== SGCD, Uncharacterized protein in Gallus gallus ==

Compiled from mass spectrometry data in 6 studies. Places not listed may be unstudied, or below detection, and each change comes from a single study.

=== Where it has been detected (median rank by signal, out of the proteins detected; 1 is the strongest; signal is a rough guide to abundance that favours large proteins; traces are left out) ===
• breast muscle — rank 470 of 1300 (1 study)
• embryonic fibroblasts — rank 890 of 2300 (1 study)
• bursa of Fabricius (Gallus gallus with Reticuloendotheliosis virus) — rank 1900 of 5600 (1 study)
• chondrogenic micromass culture — rank 3900 of 5900 (1 study)

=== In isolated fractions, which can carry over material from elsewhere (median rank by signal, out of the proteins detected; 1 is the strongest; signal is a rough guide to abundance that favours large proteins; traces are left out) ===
• pectoralis major muscle, sarcoplasmic reticulum — rank 170 of 1700 (1 study)

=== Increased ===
• day 15 vs day 1 of chondrogenic culture — chondrogenic micromass cultures from chicken embryonic limb bud chondroprogenitor cells — 4× (n=3)
• day 6 vs day 1 of chondrogenic culture — chondrogenic micromass cultures from chicken embryonic limb bud chondroprogenitor cells — 2.3× (n=3)

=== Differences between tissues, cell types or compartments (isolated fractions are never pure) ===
• migrasomes (collagen) vs cell body — Gallus gallus embryo cells — 4.2× higher (n=3)